Arabidopsis thaliana Uncharacterized protein At5g57000 (At5g57000) [AT5G57000]

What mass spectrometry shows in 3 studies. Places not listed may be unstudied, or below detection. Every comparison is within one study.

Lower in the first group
• 24 h white light vs 0 h (etiolated) [whole seedlings of Arabidopsis thaliana Col-0 grown 3 days in the dark]: 3.6x (n=3)
• 72 h white light vs 0 h (etiolated) [whole seedlings of Arabidopsis thaliana Col-0 grown 3 days in the dark]: 8.9x (n=3)
• 96 h white light vs 0 h (etiolated) [whole seedlings of Arabidopsis thaliana Col-0 grown 3 days in the dark]: 16x (n=3)

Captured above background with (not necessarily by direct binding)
• TurboID-ROP6 pull-down vs TurboID-YFP alone, both mock-treated [streptavidin pull-downs from 7-day-old Arabidopsis thaliana seedlings expressing TurboID-Venus-ROP6 vs streptavidin pull-downs from 7-day-old Arabidopsis thaliana seedlings expressing TurboID-YFP]: quantified only in ROP6 mock (n=3)
• TurboID-ROP6 pull-down vs TurboID-YFP alone, both IAA-treated [streptavidin pull-downs from 7-day-old Arabidopsis thaliana seedlings expressing TurboID-Venus-ROP6 vs streptavidin pull-downs from 7-day-old Arabidopsis thaliana seedlings expressing TurboID-YFP]: 3.2x (n=3)

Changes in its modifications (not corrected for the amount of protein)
• S111 phosphorylation (AT5G57000): phosphate vs phosphate-starved [Arabidopsis thaliana suspension cell cultures]: 4.8x lower (n=4)